== LOC428593 (Plasminogen) in Gallus gallus ==

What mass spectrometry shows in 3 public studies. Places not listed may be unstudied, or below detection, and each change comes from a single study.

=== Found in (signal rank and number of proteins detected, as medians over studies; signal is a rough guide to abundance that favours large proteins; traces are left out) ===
  blood plasma  rank 220 of 660 (1 study)

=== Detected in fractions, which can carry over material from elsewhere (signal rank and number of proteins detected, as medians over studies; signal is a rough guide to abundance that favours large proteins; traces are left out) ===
  egg yolk, extracellular vesicles  rank 86 of 490 (1 study)

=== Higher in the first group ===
  blood plasma of broiler chickens; severe necrotic enteritis vs control: 1.5x (n=9)